**Haloferax volcanii hemL, glutamate-1-semialdehyde 2,1-aminomutase**

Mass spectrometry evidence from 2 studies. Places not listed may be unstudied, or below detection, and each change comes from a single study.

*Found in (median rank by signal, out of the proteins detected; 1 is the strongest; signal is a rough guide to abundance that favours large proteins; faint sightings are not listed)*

* cultured cells — rank 360 of 2200 (1 study)

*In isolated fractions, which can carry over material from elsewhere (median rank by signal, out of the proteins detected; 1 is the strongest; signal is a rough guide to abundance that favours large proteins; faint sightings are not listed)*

* cultured cells, soluble fraction — rank 250 of 2200 (1 study)
* cultured cells, membranes — rank 290 of 2200 (1 study)